## DNA-directed RNA polymerase subunit (rpc-1), Caenorhabditis elegans

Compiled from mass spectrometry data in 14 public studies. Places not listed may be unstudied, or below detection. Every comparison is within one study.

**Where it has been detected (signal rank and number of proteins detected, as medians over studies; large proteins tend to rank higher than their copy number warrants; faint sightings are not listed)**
• gonad: no. 810 of 2500 (1 study)
• young adult: no. 1300 of 5200 (2 studies, 530 to 2000)
• whole organism: no. 1800 of 4500 (3 studies, 1200 to 2800)
• whole animal: no. 2600 of 5000 (3 studies, 1800 to 2900)
• whole body: no. 2900 of 5100 (3 studies, 2000 to 3300)

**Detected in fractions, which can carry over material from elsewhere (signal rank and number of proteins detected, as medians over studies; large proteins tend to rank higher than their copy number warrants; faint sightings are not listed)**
• whole animal, insoluble fraction: no. 920 of 3900 (1 study)

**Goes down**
• adult day 12 vs adult day 2, both control RNAi [whole adult Caenorhabditis elegans worms fed E. coli HT115]: 1.9-fold (n=5)

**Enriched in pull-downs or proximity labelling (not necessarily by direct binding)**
• Sip1 pull-down vs pre-immune serum control, at 20 °C [antiserum co-immunoprecipitations from lysate of mixed-stage Caenorhabditis elegans worms]: 2.9-fold (n=3)
• Hsp16.2 pull-down vs pre-immune serum control, at 20 °C [antiserum co-immunoprecipitations from lysate of mixed-stage Caenorhabditis elegans worms]: 2.2-fold (n=3)
• UV-crosslinked vs non-crosslinked oligo(dT) capture, vhl-1(ok161) mutant [oligo(dT) pull-downs from young adult vhl-1(ok161) mutant Caenorhabditis elegans worms]: 6.7-fold (n=2)

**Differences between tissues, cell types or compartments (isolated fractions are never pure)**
• gonad vs intestine, single-worm tissue [Caenorhabditis elegans]: quantified only in gonad, 1 worm (n=6)
• gonad vs intestine, tissue pooled from five worms [Caenorhabditis elegans]: 31-fold higher (n=4)